RPS5B Small ribosomal subunit protein uS7y in Arabidopsis thaliana

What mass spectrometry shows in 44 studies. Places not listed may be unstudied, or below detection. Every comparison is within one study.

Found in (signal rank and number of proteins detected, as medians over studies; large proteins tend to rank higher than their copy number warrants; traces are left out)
cultured cells | #38 of 2800 (1 study)
seedling (Arabidopsis thaliana with Actinacidiphila bryophytorum) | #120 of 2400 (1 study)
whole plant | #180 of 4900 (3 studies, 120 to 200)
seedling (Arabidopsis thaliana with Actinacidiphila cocklensis) | #130 of 2400 (1 study)
root | #290 of 4700 (4 studies, 86 to 1700)
rosette | #300 of 3100 (4 studies, 210 to 470)
leaf | #330 of 2000 (10 studies, middle half 210 to 620)
shoot | #540 of 4100 (4 studies, 110 to 1900)
seedling | #800 of 4200 (12 studies, middle half 410 to 1400)
seed | #1200 of 4600 (2 studies, 670 to 1800)

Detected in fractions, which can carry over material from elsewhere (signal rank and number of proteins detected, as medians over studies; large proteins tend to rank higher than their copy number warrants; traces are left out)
cultured cells, clathrin-coated vesicles | #140 of 3400 (1 study)
cotyledon, soluble fraction | #170 of 1800 (1 study)
leaf, ammonium sulfate fraction | #280 of 1300 (1 study)
inflorescence, nuclei-enriched extract | #500 of 3200 (1 study)

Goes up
roots of Arabidopsis thaliana seedlings | G. diazotrophicus PAL5 volatiles (21 days) vs no volatiles | 3.8× (n=3)
12-day-old Arabidopsis thaliana seedlings | snap33-1 mutant vs wild type | 2.6× (n=3)

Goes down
seeds of Arabidopsis thaliana Col-0 | 72 h vs 48 h after imbibition | 8.3× (n=3)
6-day-old Arabidopsis thaliana gun1-102 mutant seedlings | lincomycin vs untreated, in gun1-102 mutant | 3.4× (n=3)
Arabidopsis thaliana plants | nitrogen starvation vs control with nitrogen, in atg5 knockout | 1.6× (n=4)

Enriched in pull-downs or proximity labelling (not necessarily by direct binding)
anti-GFP pull-downs from leaves of adult Arabidopsis thaliana plants inoculated with Pseudomonas syringae pv. tomato DC3000 hrcC- | YFP-RH3 pull-down vs untransformed control, Pst DC3000 hrcC- inoculated | 3.9× (n=3)
immunoprecipitates from mitochondria-enriched fractions of Arabidopsis thaliana seedlings | RPL18 pull-down vs Col-0 control | 47× (n=2)
miniTurbo proximity-labelling pull-downs from Arabidopsis thaliana seedlings | NRL5 P335L-miniTurbo pull-down vs promoter-only YFP-miniTurbo, both on control plates | 2.8× (n=6)